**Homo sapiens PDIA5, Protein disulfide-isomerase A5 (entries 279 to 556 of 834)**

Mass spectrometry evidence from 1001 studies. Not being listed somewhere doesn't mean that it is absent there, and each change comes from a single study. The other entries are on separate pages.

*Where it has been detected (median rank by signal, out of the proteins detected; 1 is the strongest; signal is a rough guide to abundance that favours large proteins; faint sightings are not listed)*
pancreatic tumor epithelium: rank 1400 of 3200 (1 study)
thoracic aorta: rank 2000 of 6800 (1 study)
iris: rank 1300 of 2800 (1 study)
CD34+ hematopoietic stem/progenitor cells: rank 2000 of 7000 (1 study)
Merkel cell carcinoma xenograft tumor (Homo sapiens with Mus musculus): rank 2500 of 11000 (1 study)
IGROV1 cells: rank 1800 of 5200 (1 study)
TEX cells: rank 2000 of 6800 (1 study)
ovarian clear cell carcinoma cells: rank 1900 of 6100 (1 study)
endometrium: rank 1500 of 4000 (1 study)
cardiac microtissue: rank 1400 of 3300 (1 study)
patient-derived tumoroids: rank 2000 of 6600 (1 study)
urinary bladder: rank 1700 of 4600 (1 study)
GAMG cells: rank 2100 of 7000 (2 studies)
mammary epithelial and breast cancer cell lines: rank 1600 of 4300 (1 study)
pancreatic β-like cell spheroids: rank 1200 of 2400 (1 study)
SiHa cells (Homo sapiens with Human papillomavirus type 16): rank 1600 of 3900 (1 study)
muscle-tendon tissue: rank 1400 of 3000 (1 study)
U1 cells (Homo sapiens with Human immunodeficiency virus 1): rank 2000 of 6400 (1 study)
AMO-1 cells: rank 1600 of 3900 (2 studies, 1200 to 1900)
peripheral blood leukocytes: rank 1600 of 4100 (1 study)
MDA-MB-468 cells: rank 2000 of 6200 (4 studies, 1400 to 2500)
SGBS preadipocytes: rank 1300 of 2600 (1 study)
HFF-1 cells (Homo sapiens with Monkeypox virus): rank 1400 of 3000 (1 study)
HK-2 cells: rank 1700 of 4600 (2 studies, 1400 to 2000)
ACH-3P cells: rank 1300 of 2600 (1 study)
SCC13 cells: rank 1700 of 4400 (1 study)
A549-hACE2 cells: rank 2100 of 6700 (1 study)
Capan-2 cells: rank 1800 of 4900 (1 study)
T24 cells: rank 1900 of 5700 (3 studies, 1800 to 2700)
BJ-5ta cells: rank 2000 of 6400 (1 study)
SKM-1 cells: rank 2000 of 6000 (1 study)
thyroid: rank 1200 of 2200 (1 study)
AGS cells: rank 1800 of 5300 (3 studies, 1700 to 2100)
THP-1 cells (Homo sapiens with Semliki Forest virus): rank 1800 of 4900 (1 study)
KBM-7 cells: rank 2200 of 7500 (1 study)
exocrine pancreas parenchyma: rank 1300 of 2500 (1 study)
peripheral blood AML blasts: rank 1900 of 5500 (1 study)
SNU-387 cells: rank 2100 of 6300 (2 studies, 1800 to 2400)
rectal cancer: rank 1600 of 4000 (1 study)
22Rv1 cells: rank 2000 of 6000 (4 studies, 1300 to 2300)
PANC-1 and stellate cell co-culture: rank 1200 of 2200 (1 study)
iPSC-derived myoblasts: rank 2000 of 5700 (1 study)
SIG-M5 cells: rank 2000 of 5800 (1 study)
PEO1 cells: rank 2100 of 6300 (1 study)
HCT116 cells: rank 2000 of 5800 (27 studies, middle half 1800 to 2300)
KG-1a cells: rank 2000 of 6000 (1 study)
pancreatic cancer cells: rank 2100 of 6300 (3 studies, 1400 to 2300)
olfactory mucosa: rank 1500 of 3300 (1 study)
patient-derived glioblastoma cells: rank 1700 of 4100 (1 study)
skeletal muscle fibers: rank 1300 of 2400 (1 study)
melanoma: rank 2300 of 7300 (3 studies, 1400 to 3300)
NCI-H1975 cells: rank 2000 of 5500 (2 studies, 1700 to 2200)
LOUCY cells: rank 1600 of 3600 (1 study)
Panc-1 cells: rank 2100 of 6200 (6 studies, 1400 to 2800)
UPMM3 cells: rank 1500 of 3200 (1 study)
SW480 cells: rank 2200 of 6900 (7 studies, 1400 to 3300)
A549-hACE2 cells (Homo sapiens with Severe acute respiratory syndrome coronavirus 2): rank 2200 of 6700 (1 study)
RD cells: rank 2400 of 7700 (2 studies, 2300 to 2500)
Mono-Mac-6 cells: rank 2100 of 6000 (1 study)
ileum: rank 1600 of 3500 (1 study)
MO3.13 cells: rank 1300 of 2400 (2 studies, 1200 to 1500)
CaOV3 cells: rank 1900 of 5000 (1 study)
MEG-01 cells: rank 2300 of 7300 (2 studies, 1300 to 3400)
SK-HEP-1 cells: rank 1600 of 3600 (1 study)
MM6 cells: rank 2100 of 5900 (1 study)
EOL-1 cells: rank 2100 of 5900 (1 study)
MOLM-13 cells: rank 2100 of 5800 (3 studies, 1800 to 2600)
THP-1 cells: rank 2000 of 5100 (15 studies, middle half 1600 to 2300)
VM-Cub-1 cells: rank 1300 of 2400 (1 study)
OKF6/TERT1 cells: rank 1800 of 4100 (1 study)
hESC-derived organoids: rank 2300 of 7200 (1 study)
SK-N-SH cells (Homo sapiens with Severe acute respiratory syndrome coronavirus 2): rank 1900 of 4600 (1 study)
NCI-H838 cells: rank 1600 of 3100 (1 study)
Huh-7 Lunet cells: rank 1500 of 2700 (1 study)
skull: rank 1800 of 4200 (2 studies, 1700 to 2000)
OMM2.5 cells: rank 1600 of 3400 (1 study)
BE(2)-C cells: rank 2100 of 5400 (2 studies, 1700 to 2500)
PSN1 cells: rank 2700 of 8900 (1 study)
HGEK-16 gingival keratinocytes (Homo sapiens with Aggregatibacter aphrophilus): rank 1600 of 3300 (1 study)
pancreatic islets: rank 2000 of 4700 (3 studies, 810 to 3300)
colorectal cancer organoids: rank 2300 of 6200 (3 studies, 1800 to 2400)
HCCLM3 cells: rank 2200 of 5800 (1 study)
colon organoids: rank 1700 of 3300 (3 studies, 960 to 2300)
HL-60 cells: rank 1900 of 4600 (6 studies, 660 to 2400)
TIG-3 cells: rank 2400 of 6700 (1 study)
colorectal adenoma: rank 2100 of 5200 (2 studies, 2000 to 2100)
THP-1 macrophages (Homo sapiens with Vaccinia virus): rank 2500 of 7200 (1 study)
BT40 cells: rank 2000 of 4600 (1 study)
LPS141 cells: rank 2400 of 6600 (1 study)
SNU-C5 cells (Homo sapiens with Escherichia coli): rank 2800 of 9100 (1 study)
Ishikawa cells: rank 2100 of 5400 (2 studies, 1700 to 2600)
GSC456 glioblastoma stem cells: rank 2400 of 7000 (1 study)
kidney: rank 1900 of 4200 (4 studies, 830 to 2300)
U-87 MG cells: rank 2600 of 7900 (2 studies, 2300 to 2900)
epidermal keratinocytes: rank 1700 of 3400 (2 studies, 1400 to 2000)
HEL cells: rank 2200 of 5500 (1 study)
PL-21 cells: rank 2200 of 5700 (1 study)
U937 cells: rank 2200 of 5800 (5 studies, 1800 to 2300)
pancreatic cancer cell lines: rank 1700 of 3500 (1 study)
SUM159PT cells: rank 2200 of 5600 (5 studies, 1400 to 2600)
T47D cells: rank 2000 of 4800 (5 studies, 1400 to 3500)
MDA-MB-415 cells: rank 1900 of 4000 (1 study)
OVCAR-8 cells: rank 2400 of 6300 (2 studies, 1900 to 2800)
HGEK-16 gingival keratinocytes (Homo sapiens with Aggregatibacter actinomycetemcomitans): rank 1700 of 3300 (1 study)
KG-1 cells: rank 2300 of 6000 (1 study)
786-O cells: rank 1400 of 2200 (1 study)
iPSC-derived neural cells: rank 2700 of 8300 (1 study)
olfactory neuroepithelial cells: rank 1600 of 2900 (1 study)
foreskin fibroblasts: rank 1600 of 3000 (3 studies, 660 to 2000)
acute myeloid leukemia cells: rank 2000 of 4300 (1 study)
Flp-In T-REx 293 cells: rank 2700 of 8300 (1 study)
visceral adipose tissue: rank 1500 of 2500 (1 study)
OCI-AML5 cells: rank 2300 of 5900 (1 study)
BEAS-2B cells: rank 2200 of 5100 (2 studies, 1600 to 2700)
myotubes: rank 1800 of 3700 (2 studies, 1300 to 2400)
NCI-H2030 cells: rank 2300 of 5600 (2 studies, 2000 to 2500)
HFF cells infected with parasites (Toxoplasma gondii with Homo sapiens): rank 1900 of 4000 (1 study)
SK-MEL-239 cells: rank 2100 of 4700 (1 study)
SNU-423 cells: rank 2500 of 6600 (1 study)
LS1034 cells: rank 2700 of 7900 (1 study)
293T cells: rank 2600 of 7600 (1 study)
293T cells (Homo sapiens with Severe acute respiratory syndrome coronavirus 2): rank 2700 of 7600 (1 study)
monocytes (Homo sapiens with Zika virus): rank 1600 of 2800 (1 study)
embryonic stem cells: rank 2600 of 7200 (5 studies, 2400 to 4000)
imBMEP-A cells: rank 1800 of 3500 (1 study)
blood neutrophils: rank 1900 of 3800 (7 studies, 940 to 2300)
HMC3 cells: rank 2800 of 8100 (2 studies, 2400 to 3100)
amnion: rank 1400 of 2100 (1 study)
left ventricle: rank 2400 of 6200 (3 studies, 1300 to 3400)
MNT-1 cells: rank 2300 of 5800 (2 studies, 2100 to 2600)
germinal vesicle oocytes: rank 2400 of 6000 (1 study)
cardiac organoids: rank 2200 of 5100 (2 studies, 950 to 3500)
monocytes: rank 1700 of 3000 (3 studies, 1500 to 2400)
Panc 10.05 cells: rank 2300 of 5500 (1 study)
KGN cells: rank 2000 of 4100 (3 studies, 1000 to 2100)
Ewing sarcoma xenograft tumors (Homo sapiens with Mus musculus): rank 2300 of 5600 (1 study)
HepaRG cells: rank 1500 of 2200 (3 studies, 1300 to 1500)
Jurkat cells: rank 2600 of 7100 (10 studies, middle half 2100 to 3300)
sonicate fluid: rank 1600 of 2700 (1 study)
CuFi-5 cells: rank 1900 of 3700 (1 study)
HD-MB03 cells: rank 2100 of 4300 (2 studies, 1800 to 2300)
glioblastoma cells: rank 2600 of 6800 (4 studies, 1100 to 3400)
left atrial appendage: rank 1500 of 2200 (1 study)
LGG275 astrocytoma cells: rank 2300 of 5300 (1 study)
VL-17A cells: rank 2500 of 6100 (1 study)
THP-1 macrophages: rank 2300 of 5200 (6 studies, 1800 to 3400)
KM12L4a cells: rank 2400 of 5600 (1 study)
giant cell tumor of bone cells: rank 2600 of 7000 (1 study)
SNU-C5 cells: rank 2800 of 8000 (1 study)
HPAC cells: rank 2500 of 6100 (1 study)
low-density neutrophils: rank 1800 of 3100 (1 study)
NLF cells: rank 1900 of 3600 (1 study)
ML-2 cells: rank 2400 of 5800 (1 study)
skin: rank 1900 of 3700 (7 studies, 1700 to 3100)
tonsil: rank 2300 of 5000 (1 study)
iPSC-derived neurons: rank 2700 of 6900 (5 studies, 2400 to 4800)
pluripotent stem cells: rank 2400 of 5600 (1 study)
carotid atherosclerotic plaque: rank 2100 of 4400 (1 study)
HEL92.1.7 cells: rank 2500 of 5800 (1 study)
KM12 cells: rank 2400 of 5500 (2 studies, 1900 to 2900)
A549 cells (Homo sapiens with Influenza A virus): rank 3000 of 8600 (3 studies, 2800 to 3100)
intermediate monocytes: rank 2100 of 4100 (1 study)
RMG-1 cells: rank 1700 of 2500 (1 study)
HT-29 cells: rank 2800 of 7100 (6 studies, 1700 to 3500)
HGEK-16 gingival keratinocytes: rank 1800 of 3100 (1 study)
neutrophils: rank 1800 of 3100 (4 studies, 860 to 2100)
UT-7 cells: rank 2600 of 5900 (1 study)
ReN-derived astrocytes: rank 1600 of 2300 (1 study)
trophectoderm-like cells: rank 3100 of 8600 (1 study)
monocyte-derived macrophages: rank 2600 of 5800 (5 studies, 1600 to 3900)
keratinocytes: rank 2200 of 4100 (4 studies, 1100 to 2500)
1BR3-hTERT cells: rank 2900 of 7400 (1 study)
BJ fibroblasts: rank 1700 of 2500 (1 study)
iPS cells: rank 2200 of 4300 (3 studies, 2000 to 3100)
Caki-1 cells: rank 2000 of 3400 (1 study)
NIH:OVCAR-3 cells: rank 2400 of 4900 (1 study)
tumor: rank 2700 of 6200 (1 study)
UM-UC-3 cells: rank 2200 of 4100 (2 studies, 1900 to 2600)
osteosarcoma cells: rank 2900 of 7100 (1 study)
OMM2.3 cells: rank 2000 of 3300 (1 study)
RCC4 cells: rank 2700 of 6300 (1 study)
head and neck squamous cell carcinoma tumor: rank 3300 of 9200 (1 study)
HCC1937 cells: rank 2200 of 4100 (1 study)
bone marrow stromal stem cells: rank 2100 of 3700 (1 study)
AC16 cells: rank 2800 of 6500 (2 studies)
spleen: rank 2000 of 3200 (1 study)
anterior lens capsule: rank 2600 of 5500 (1 study)
BeWo b30 cells: rank 2200 of 4000 (1 study)
H460 cells: rank 2900 of 6500 (1 study)
lymphoma cell lines: rank 3400 of 9100 (1 study)
HEK293 Flp-In cells: rank 3300 of 8400 (1 study)
A549 cells: rank 3000 of 7100 (18 studies, middle half 2700 to 3200)
induced pluripotent stem cells: rank 3100 of 7700 (15 studies, middle half 2300 to 3300)
HCT-15 cells: rank 2700 of 5900 (2 studies, 2200 to 3300)
U2OS cells: rank 2900 of 6700 (12 studies, middle half 1700 to 3200)
LS174T cells: rank 2400 of 4700 (2 studies, 2400 to 2500)
kidney cortex: rank 2800 of 6200 (1 study)
HGEK-16 gingival keratinocytes (Homo sapiens with Aggregatibacter aphrophilus with Aggregatibacter actinomycetemcomitans): rank 2100 of 3300 (1 study)
HBEC3-KT cells: rank 2400 of 4600 (1 study)
stem cell-derived islets: rank 2500 of 4700 (1 study)
medulloblastoma: rank 3200 of 7700 (2 studies, 2600 to 3700)
SD-1 cells: rank 2700 of 5700 (1 study)
SW620 cells: rank 3000 of 6800 (3 studies, 2600 to 4000)
BT-20 cells: rank 3300 of 8100 (1 study)
A375 cells: rank 3300 of 8000 (4 studies, 1500 to 5100)
KCNR cells: rank 3400 of 8700 (1 study)
iPSC-derived midbrain dopaminergic neurons: rank 3000 of 6800 (2 studies, 1900 to 4100)
1321N1 cells: rank 3800 of 11000 (1 study)
K562 cells: rank 2900 of 6200 (19 studies, middle half 2400 to 3300)
CD4+ T cells: rank 3200 of 7700 (2 studies, 2600 to 3900)
dental pulp stem cells: rank 2400 of 4400 (1 study)
iPSC-derived cardiomyocytes: rank 2900 of 6400 (4 studies, 1700 to 4100)
iPSC-derived neuronal cells: rank 3200 of 7600 (1 study)
adipocytes: rank 2300 of 3700 (2 studies, 1800 to 2800)
HMy2.C1R cells: rank 3200 of 7700 (1 study)
SK-OV-3 cells: rank 2600 of 4900 (2 studies, 2300 to 2900)
mature monocyte-derived dendritic cells (Homo sapiens with human herpesvirus 2): rank 2300 of 3800 (1 study)
OCI-AML3 cells: rank 2400 of 4300 (3 studies, 2200 to 2800)
sperm: rank 2600 of 5000 (3 studies, 1800 to 3300)
kidney tubulointerstitium: rank 3100 of 6800 (1 study)
OE19 cells: rank 2100 of 3200 (1 study)
breast tumor: rank 2500 of 4600 (5 studies, 1200 to 3100)
Flp-In 293 cells: rank 3300 of 7700 (1 study)
colon submucosa/wall: rank 2000 of 3000 (1 study)
high-grade glioma: rank 2500 of 4600 (1 study)
H4 cells: rank 2700 of 5100 (1 study)
epidermis of skin equivalent: rank 2300 of 3700 (1 study)
colon cancer cells: rank 2900 of 6100 (1 study)
WPMY-1 cells: rank 2100 of 3100 (1 study)
MDA-MB-231 cells: rank 2800 of 5700 (17 studies, middle half 1600 to 3000)
NCI-H929 cells: rank 3500 of 8500 (1 study)
monocyte-derived mature dendritic cells (Homo sapiens with Human alphaherpesvirus 2): rank 2300 of 3900 (1 study)
BLM cells: rank 3300 of 7700 (1 study)
SCC-25 cells: rank 2200 of 3300 (1 study)
OV81.2 cells: rank 3200 of 7200 (1 study)
PEER cells: rank 2200 of 3400 (1 study)
H1299 cells: rank 3300 of 7500 (2 studies, 2000 to 4600)
oral squamous cell carcinoma: rank 2600 of 4600 (1 study)
THP-1 cells (Homo sapiens with Mycobacterium marinum): rank 2100 of 3100 (1 study)
pancreatic neuroendocrine neoplasm: rank 3200 of 7000 (1 study)
blood: rank 2200 of 3400 (1 study)
diffuse intrinsic pontine glioma cells: rank 2200 of 3300 (1 study)
HaCaT cells: rank 3500 of 8400 (3 studies, 3300 to 5000)
HEK293 cells: rank 3300 of 7100 (30 studies, middle half 2700 to 3700)
NALM-6 cells: rank 3500 of 8100 (1 study)
MDA-MB-231-LM2 cells: rank 2900 of 5600 (1 study)
Expi293F cells: rank 2300 of 3400 (1 study)
iPSC-derived microglia: rank 3200 of 6700 (2 studies, 3100 to 3300)
honeycomb cyst airway: rank 2400 of 3500 (1 study)
SK-MEL-147 cells: rank 3500 of 8000 (1 study)
MelJuSo cells: rank 3300 of 6700 (1 study)
A2780 cells: rank 3400 of 7300 (3 studies, 3200 to 4600)
GP2d cells: rank 3100 of 6200 (1 study)
cultured breast cell line: rank 3400 of 6900 (1 study)
mature monocyte-derived dendritic cells: rank 2500 of 3800 (1 study)
paraganglioma: rank 2400 of 3500 (1 study)
SK-MEL-2 cells: rank 3300 of 6600 (1 study)
NBL-S cells: rank 2500 of 3900 (1 study)
intracellular in epithelial cells (Pseudomonas aeruginosa with Homo sapiens): rank 2600 of 4200 (1 study)
HSMM-C3 cells: rank 2600 of 4100 (1 study)
A673 cells: rank 3200 of 5900 (2 studies, 2700 to 3600)
ES-2 cells: rank 2900 of 4800 (1 study)
femoral artery: rank 2500 of 3600 (1 study)
embryoid bodies: rank 3500 of 7200 (1 study)
neural progenitor cells: rank 3500 of 7300 (3 studies, 2100 to 4000)
medulloblastoma tumor: rank 3800 of 8300 (1 study)
right atrium: rank 3000 of 5200 (2 studies, 2600 to 3400)
CD4+CCR6+ T cells: rank 2900 of 5000 (1 study)
double-positive cells: rank 3200 of 5800 (1 study)
HaCaT cells (Homo sapiens with Human alphaherpesvirus 1): rank 3200 of 5800 (1 study)
A549 cells (Homo sapiens with Simian adenovirus Y25 with Severe acute respiratory syndrome coronavirus 2): rank 3400 of 6400 (1 study)
OECM-1 cells: rank 3400 of 6700 (1 study)
A549-ACE2 cells (Homo sapiens with Severe acute respiratory syndrome coronavirus 2): rank 3200 of 5700 (3 studies, 2300 to 3700)
AC16 cells (Homo sapiens with Severe acute respiratory syndrome coronavirus 2): rank 2800 of 4400 (1 study)
LM3 cells: rank 3100 of 5300 (1 study)
AsPC-1 cells: rank 3500 of 6700 (1 study)
T cells: rank 2700 of 4100 (4 studies, 2000 to 3100)
HUVEC-CS cells: rank 3300 of 5900 (1 study)